== CHKB, Choline/ethanolamine kinase, Homo sapiens [Q9Y259] ==

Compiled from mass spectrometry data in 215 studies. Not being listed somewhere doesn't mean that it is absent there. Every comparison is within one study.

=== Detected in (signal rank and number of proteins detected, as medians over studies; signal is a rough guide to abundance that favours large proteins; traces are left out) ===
- testis | #1100 of 5700 (1 study)
- kidney organoids | #900 of 3500 (1 study)
- bone marrow plasma cells | #1200 of 2800 (1 study)
- differentiated neural progenitor cells | #1700 of 5900 (1 study)
- nasal epithelium ALI culture | #1500 of 4300 (1 study)
- nasal epithelium ALI culture (Homo sapiens with Severe acute respiratory syndrome coronavirus 2) | #1500 of 4300 (1 study)
- tear fluid | #1400 of 3200 (2 studies, 1000 to 1700)
- chorionic villi | #970 of 1500 (1 study)
- blood platelets | #1600 of 4100 (1 study)
- mesangial cells | #2100 of 6800 (1 study)
- induced regulatory T cells | #1600 of 3500 (1 study)
- bronchial epithelial cells (Homo sapiens with Severe acute respiratory syndrome coronavirus 2) | #2000 of 5400 (1 study)
- bronchial epithelial cells (Homo sapiens with Severe acute respiratory syndrome-related coronavirus) | #2000 of 5400 (1 study)
- neutrophils | #1700 of 3900 (2 studies, 1500 to 1900)
- anterior lens capsule | #2000 of 5500 (1 study)
- bronchial epithelial cells | #2000 of 5500 (1 study)
- peripheral blood mononuclear cells | #2200 of 6100 (4 studies, 2000 to 3100)
- adrenal gland | #2300 of 6900 (2 studies, 1900 to 2800)
- blood neutrophils | #1800 of 4100 (5 studies, 590 to 2600)
- platelets | #1800 of 3500 (4 studies, 1100 to 2000)
- carotid artery | #1400 of 2200 (1 study)
- kidney tubulointerstitium | #2500 of 6800 (1 study)
- naive T cells | #2200 of 5400 (1 study)
- skin tumor | #2500 of 6500 (1 study)
- blastocyst | #2400 of 5800 (1 study)
- chronic lymphocytic leukemia cells | #1800 of 3400 (2 studies, 1600 to 2100)
- pancreatic islets | #2700 of 6900 (1 study)
- monocyte-derived mature dendritic cells | #2100 of 3900 (1 study)
- TT cells | #3000 of 8100 (1 study)
- skin fibroblasts | #2900 of 7300 (2 studies, 2300 to 3400)
- JeKo-1 cells | #2500 of 5500 (1 study)
- sperm | #2400 of 5000 (3 studies, 1600 to 3500)
- skeletal muscle myotubes | #2000 of 3600 (1 study)
- monocyte-derived mature dendritic cells (Homo sapiens with Human alphaherpesvirus 1) | #2200 of 3900 (1 study)
- endothelial colony forming cells | #3200 of 8300 (1 study)
- monocyte-derived mature dendritic cells (Homo sapiens with Human alphaherpesvirus 2) | #2200 of 3900 (1 study)
- melanoma | #3100 of 7400 (2 studies, 1900 to 4300)
- iPSC-derived cardioids | #2500 of 4600 (1 study)
- tonsil | #2600 of 5000 (1 study)
- cerebral organoids | #3200 of 7500 (3 studies, 3100 to 5000)
- GSC456 glioblastoma stem cells | #3100 of 7000 (1 study)
- memory T cells | #2700 of 5500 (1 study)
- medulloblastoma tumor | #3400 of 8300 (1 study)
- jejunal enterocytes | #2900 of 6200 (1 study)
- cardiac organoids | #2300 of 3900 (1 study)
- lung | #3600 of 8800 (3 studies, 3200 to 4200)
- myocardium | #3000 of 6000 (1 study)
- skin | #2300 of 3400 (1 study)
- heart left ventricle | #3200 of 6800 (2 studies, 2700 to 3700)
- diffuse intrinsic pontine glioma cells | #2400 of 3800 (1 study)
- mature monocyte-derived dendritic cells | #2400 of 3800 (1 study)
- exocrine pancreas | #3200 of 6700 (1 study)
- left ventricle | #3200 of 6700 (2 studies, 3000 to 3500)
- dermal fibroblasts | #3000 of 5700 (3 studies, 2200 to 3000)
- DKFZ-BT40 cells | #3000 of 5600 (1 study)
- iPSC-derived astrocytes | #3300 of 6900 (2 studies, 3200 to 3500)
- monocyte-derived macrophages | #3100 of 5800 (2 studies, 2800 to 3300)
- granulosa cells | #3000 of 5700 (1 study)
- jejunal mucosa | #3200 of 6400 (1 study)
- GP2d cells | #3400 of 6700 (1 study)
- medulloblastoma | #3600 of 7700 (2 studies, 3300 to 3900)
- MEL202 R625G-DEG cells | #3700 of 7900 (1 study)
- lung microvascular endothelial cells | #2800 of 4600 (1 study)
- PC-3 cells | #4000 of 9000 (1 study)
- THP-1 cells | #3000 of 5100 (4 studies, 1700 to 3700)
- thyroid gland | #2700 of 4000 (1 study)
- kidney | #3100 of 5400 (2 studies, 3000 to 3300)
- mobilized peripheral blood CD34+ cells | #3900 of 8300 (1 study)
- LNCaP cells | #4000 of 8800 (1 study)
- intestinal organoid monolayers (Homo sapiens with microbial community) | #3400 of 6300 (1 study)
- TEX cells | #3600 of 6800 (1 study)
- thoracic aorta | #3600 of 6800 (1 study)
- kidney cortex | #3400 of 6200 (1 study)
- skull | #3100 of 5100 (1 study)
- interventricular septum | #3200 of 5400 (1 study)
- synovial membrane | #3700 of 7000 (1 study)
- cultured adipocytes | #3400 of 6000 (1 study)
- pancreatic tumor | #4000 of 8200 (2 studies, 3000 to 5000)
- T cells | #3200 of 5100 (1 study)
- brain organoids (Homo sapiens with Oropouche virus) | #3200 of 5200 (1 study)
- colon mucosa | #3100 of 4900 (1 study)
- HCT116 cells | #4100 of 8400 (2 studies, 3700 to 4500)
- ovarian clear cell carcinoma cells | #3500 of 6100 (1 study)
- colorectal tumor | #4500 of 10000 (1 study)
- vertebra | #3400 of 5700 (1 study)
- umbilical vein endothelial cells | #3600 of 6200 (2 studies, 3400 to 3800)
- iPSC-derived neuronal cells | #4000 of 7600 (1 study)
- colon | #3200 of 4800 (1 study)
- THP-1 macrophages | #3400 of 5500 (3 studies, 1400 to 4400)
- breast | #3900 of 7300 (1 study)
- microglia | #3900 of 7200 (1 study)
- mesenchymal stem cells | #3700 of 6300 (1 study)
- bronchoalveolar lavage fluid | #3200 of 4600 (1 study)
- kidney tubular epithelial cells | #4500 of 9200 (1 study)
- gingival fibroblasts (Homo sapiens with Human alphaherpesvirus 1) | #3400 of 5200 (1 study)
- kidney endothelial cells | #4300 of 8500 (1 study)
- pleura | #3500 of 5500 (1 study)
- iPSC-derived microglia | #3800 of 6700 (2 studies, 3800 to 3900)
- leukemic stem/progenitor cells | #4200 of 7800 (1 study)
- breast tumor | #3900 of 6700 (1 study)
- white matter | #4000 of 6900 (1 study)
- lung endothelial cells | #4400 of 8500 (1 study)
- iPSC-derived macrophages | #3500 of 5300 (1 study)
- osteoblasts | #4100 of 7100 (1 study)
- glioblastoma | #4400 of 8300 (2 studies, 4400 to 4500)
- brain endothelial cells | #4500 of 8500 (1 study)
- double-positive cells | #3700 of 5800 (1 study)
- articular chondrocytes | #4200 of 7200 (1 study)
- CD34+ hematopoietic stem/progenitor cells | #4100 of 7000 (1 study)
- CD4+CCR6+ T cells | #3500 of 5000 (1 study)
- bone marrow mesenchymal stromal cells | #3800 of 5800 (1 study)
- neurons | #3800 of 5800 (1 study)
- iPSC-derived astrocytes (Homo sapiens with JC polyomavirus) | #4300 of 7600 (1 study)
- neural progenitor cells | #3800 of 5700 (1 study)
- iPSC-derived cardiomyocytes | #4700 of 8800 (2 studies, 3700 to 5700)
- lung tumor | #4100 of 6800 (2 studies, 3800 to 4400)
- liver endothelial cells | #4600 of 8400 (1 study)
- retinal pigment epithelium | #4200 of 7100 (1 study)
- MRC-5 cells | #3900 of 5900 (1 study)
- cardiac endothelial cells | #4700 of 8400 (1 study)
- brain microvascular endothelial cells | #3700 of 5300 (1 study)
- MCF7 cells | #4200 of 6900 (1 study)
- MRC-5 cells (Homo sapiens with Simian adenovirus Y25 with Severe acute respiratory syndrome coronavirus 2) | #3900 of 5900 (1 study)
- lentoid bodies | #4800 of 8700 (1 study)
- HMC3 cells | #4700 of 8200 (1 study)
- synovial fibroblasts | #4000 of 6000 (1 study)
- RC-K8 cells | #4600 of 7800 (1 study)
- OPM-2 cells | #4700 of 8100 (1 study)
- liver sinusoidal endothelial cells | #4300 of 6800 (1 study)
- SK-N-BE(2) cells | #4600 of 7600 (1 study)
- aortic endothelial cells | #4900 of 8600 (1 study)
- NCI-H929 cells | #4900 of 8500 (1 study)
- blood outgrowth endothelial cells | #4800 of 8300 (1 study)
- esophagus | #4100 of 6000 (1 study)
- HUVEC | #5000 of 8900 (2 studies, 4700 to 5300)
- Huh7 cells | #5300 of 9800 (3 studies, 5300 to 6900)
- OCI-Ly1 cells | #4700 of 7900 (1 study)
- MV4-11 cells | #4900 of 8400 (2 studies, 3900 to 5900)
- SW480 cells | #4900 of 8500 (1 study)
- BJ-5ta cells | #4400 of 6400 (1 study)
- iPSC-derived dopaminergic neurons | #5100 of 8800 (1 study)
- THP-1 macrophages (Homo sapiens with Vaccinia virus) | #4700 of 7200 (1 study)
- foreskin fibroblasts | #5200 of 9000 (1 study)
- skin organoid epidermis | #4700 of 7100 (1 study)
- organotypic epidermis | #4500 of 6700 (1 study)
- prostate cancer organoids | #4700 of 7100 (1 study)
- bone marrow mesenchymal stem cells | #4700 of 7100 (1 study)
- placenta barrier model | #4700 of 7000 (1 study)
- iPSC-derived midbrain progenitor cells | #4600 of 6700 (1 study)
- SH-SY5Y cells | #5500 of 9400 (4 studies, 5000 to 5900)
- metastatic pancreatic ductal adenocarcinoma tumor | #4700 of 7000 (1 study)
- prefrontal cortex | #5300 of 8500 (1 study)
- JJN-3 cells | #5300 of 8400 (1 study)
- LP-1 cells | #5200 of 8100 (1 study)
- liver metastasis | #4800 of 7000 (1 study)
- prostate cancer cells | #5300 of 8400 (2 studies, 4400 to 6200)
- Mast97 cells | #5400 of 8700 (1 study)
- BE(2)-C cells | #5000 of 7400 (1 study)
- ovarian tumor | #5200 of 8100 (2 studies, 4500 to 6000)
- A-498 cells | #5000 of 7400 (1 study)
- Jurkat cells | #5100 of 7500 (1 study)
- HFFF-TERT fibroblasts (Homo sapiens with Human betaherpesvirus 5) | #5100 of 7800 (1 study)
- MDA-MB-231 cells | #5400 of 8300 (2 studies, 4700 to 6200)
- MCF7 and T47D cells | #5200 of 7400 (1 study)
- valve interstitial cells | #5200 of 7600 (1 study)
- mammary xenograft tumor (Homo sapiens with Mus musculus) | #5400 of 8100 (1 study)
- SEM cells | #5400 of 8100 (1 study)
- trophectoderm-like cells | #5700 of 8600 (1 study)
- embryonic stem cells | #6000 of 9300 (2 studies, 5800 to 6100)
- MM.1S cells | #5700 of 8300 (1 study)
- PSN1 cells | #5900 of 8900 (1 study)
- HepG2 cells | #5700 of 8400 (2 studies, 5600 to 5800)
- embryoid bodies | #6200 of 9500 (1 study)
- NCI-H660 cells | #6100 of 9500 (1 study)
- SK-MEL-28 cells | #6600 of 11000 (1 study)
- lymphoma cell lines | #6100 of 9100 (1 study)
- induced pluripotent stem cells | #6200 of 9600 (2 studies, 6000 to 6500)
- IMR-90 cells | #5900 of 8500 (1 study)

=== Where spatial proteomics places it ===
- cytosol | THP-1 cells

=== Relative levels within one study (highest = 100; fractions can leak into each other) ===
- SK-BR-3 cells 100, LCC2 cells 56, HCC1187 cells 54, MCF7 cells 53, down to HCC1954 cells 38
- MDA-MB-453 cells 100, SUM185PE cells 94, HCC1937 cells 50, MDA-MB-231 cells 46, down to MDA-MB-468 cells 25
- TALL-104 cells 100, COG-LL-402h cells 77, CCRF-SB cells 65, PEER cells 63, down to MN-60 cells 25
- TT cells 100, COR-L24 cells 18
- Hep3B cells 100, PLC/PRF/5 cells 55, HLF cells 52, Huh7 cells 48, down to HuH-1 cells 3

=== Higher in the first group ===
- ancestral SARS-CoV-2 (3 days) vs UV-inactivated ancestral virus [human Calu-3 lung adenocarcinoma cells]: 1.4x (n=3)
- ancestral SARS-CoV-2 (3 days) vs not infected [human Calu-3 lung adenocarcinoma cells]: 1.4x (n=3)
- cortical organoids (IDMA medium) vs undifferentiated iPSCs [10-week cortical organoids differentiated from human induced pluripotent stem cells vs human induced pluripotent stem cells (UCLiOO017-A-1 line)]: quantified only in IDMA organoid (n=3)
- Torin vs DMSO [cultured human cells (FamC set)]: 1.3x (n=4)
- Torin plus CK2 inhibitor vs Torin alone [cultured human cells (FamC set)]: 1.4x (n=4)
- auxin-induced UPF1 depletion (15 h) vs DMSO [human HCT116 cells with auxin-inducible degron-tagged UPF1]: 1.6x (n=5)
- auxin-induced UPF1 depletion (24 h) vs DMSO [human HCT116 cells with auxin-inducible degron-tagged UPF1]: 1.8x (n=4)
- chronic heat stress 39 °C for 1 day vs 37 °C, Hsp90β knockout [human HEK293T cells]: 1.6x (n=3)
- PHD2 and GSTP1 double knockout vs control [human HT29 colorectal cancer cells]: 1.6x (n=3)
- day 7 of neuronal induction vs undifferentiated iPSCs [human iPSC-derived cells carrying doxycycline-inducible NGN2, cultured feeder-free]: quantified only in Day 7 neurons (n=3)
- day 14 of neuronal induction vs undifferentiated iPSCs [human iPSC-derived cells carrying doxycycline-inducible NGN2, cultured feeder-free]: quantified only in Day 14 neurons (n=3)
- day 17 of differentiation vs day 0 [human induced pluripotent stem cells differentiated into keratinocytes in culture]: 3.2x (n=5)
- differentiation day 3 (72 h) vs proliferating myoblasts (day -1) [immortalized human KM155C25 skeletal muscle satellite cells]: 1.4x (n=3)
- differentiation day 4 (96 h) vs proliferating myoblasts (day -1) [immortalized human KM155C25 skeletal muscle satellite cells]: 1.4x (n=3)
- 5 uM brequinar (24 h) vs DMSO [human PaTu-8988T pancreatic cancer cells]: 1.3x (n=3)
- compound T (48 h) vs DMSO [human PC3 cells]: 1.6x (n=3)
- day 3 vs day 0 of neuronal induction, 2D culture [human ReNcell neural stem cells differentiated into neurons]: 2x (n=2)
- day 8 vs day 0 of neuronal induction, 2D culture [human ReNcell neural stem cells differentiated into neurons]: 2.9x (n=2)
- day 18 vs day 0 of neuronal induction, 2D culture [human ReNcell neural stem cells differentiated into neurons]: 2.5x (n=2)

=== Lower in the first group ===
- EBV infection (2 days) vs uninfected [primary B cells isolated from human peripheral blood and cultured]: 1.7x (n=3)
- EBV infection (4 days) vs uninfected [primary B cells isolated from human peripheral blood and cultured]: 3.3x (n=3)
- EBV infection (7 days) vs uninfected [primary B cells isolated from human peripheral blood and cultured]: 3.5x (n=3)
- EBV infection (14 days) vs uninfected [primary B cells isolated from human peripheral blood and cultured]: 2.8x (n=3)
- EBV infection (28 days) vs uninfected [primary B cells isolated from human peripheral blood and cultured]: 2.3x (n=3)
- STIL vs FOXJ1-negative epithelium [laser-microdissected epithelial cells from human fallopian tube lesions and high-grade serous carcinoma]: 1.5x (n=8)
- invasive carcinoma vs FOXJ1-negative epithelium [laser-microdissected epithelial cells from human fallopian tube lesions and high-grade serous carcinoma]: 1.8x (n=6)
- chronic heat stress 39 °C for 1 day vs 37 °C, wild type [human HEK293T cells]: 2x (n=3)
- chronic heat stress 39 °C for 4 days vs 37 °C, wild type [human HEK293T cells]: 1.6x (n=3)
- day 1 vs day 0 of neuronal differentiation [H9 human embryonic stem cells differentiating into induced neurons by NGN2 induction]: 1.4x (n=2)
- iPSC 201B7 vs parental dermal fibroblasts [human induced pluripotent stem cells 201B7 vs human dermal fibroblasts HDF1388 in culture]: 4.2x (n=3)
- day 4 of differentiation vs day 0 iPSCs [human Ff-I01 iPSCs differentiated into hepatocyte-like cells in 2D culture]: 1.8x (n=2)
- day 7 of differentiation vs day 0 iPSCs [human Ff-I01 iPSCs differentiated into hepatocyte-like cells in 2D culture]: 2.2x (n=3)
- day 9 of differentiation vs day 0 iPSCs [human Ff-I01 iPSCs differentiated into hepatocyte-like cells in 2D culture]: 1.9x (n=3)
- JNJ-64619178 plus indisulam (96 h) vs DMSO [human PSN1 pancreatic cancer cells]: 1.7x (n=8)
- 48 h after enzymatic dissociation vs undissociated monolayer [human induced pluripotent stem cell-derived retinal pigment epithelium monolayers]: 1.4x (n=3)
- TBXT-inhibiting DARPin D4 vs control DARPin E3_5, both with non-targeting sgRNA [human UM-Chor1 chordoma cells expressing Cas9]: quantified only in control (n=3)
- reconditioning with whole blood vs decellularized [tissue-engineered human veins]: 1.5x (n=15)

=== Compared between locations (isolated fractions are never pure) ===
- density fraction 4 (endo-lysosomal-enriched EVs) vs fraction 1 (plasma membrane-enriched EVs) [extracellular vesicles isolated by density gradient from postmortem brain tissue of individuals with Alzheimer's disease]: 2.8x lower (n=8)
- nucleus vs cytosol, resting cells [Homo sapiens CD4+ T cells]: 3x lower (n=3)
- membrane/organelle fraction vs cytosol, resting cells [Homo sapiens CD4+ T cells]: 3x lower (n=3)

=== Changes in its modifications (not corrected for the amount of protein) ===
- S42 phosphorylation (Q9Y259): okadaic acid vs untreated [human retinal pigment epithelial cells]: 1.4x higher (n=3)
- S42 phosphorylation (Q9Y259): DYRK1B-SFB overexpression (doxycycline, 36 h) vs DYRK1B control line [human RPE1 epithelial cells]: 1.4x lower (n=2)